Title: Toxoplasma gondii TGGT1_315320 – SAG-related sequence SRS52A

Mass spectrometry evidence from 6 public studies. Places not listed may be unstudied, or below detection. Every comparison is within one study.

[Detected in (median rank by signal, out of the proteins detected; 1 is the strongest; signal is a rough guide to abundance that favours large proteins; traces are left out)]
  tachyzoites	no. 140 of 4400 (3 studies, 100 to 230)
  cultured cells	no. 190 of 2600 (1 study)

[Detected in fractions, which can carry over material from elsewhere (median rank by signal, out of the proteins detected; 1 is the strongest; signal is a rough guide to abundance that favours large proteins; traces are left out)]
  tachyzoites, ectosomes	no. 4 of 230 (1 study)
  tachyzoites, exosomes	no. 6 of 320 (1 study)
  tachyzoites, secreted proteins	no. 15 of 610 (1 study)
  tachyzoites, vesicle-depleted supernatant	no. 63 of 510 (1 study)

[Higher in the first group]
  cultured human cells; Toxoplasma gondii infection vs uninfected: quantified only in infected (n=6)
  Toxoplasma gondii GT1 tachyzoites purified from infected human foreskin fibroblast cultures; iron depletion (deferoxamine) vs control: 1.6-fold (n=3)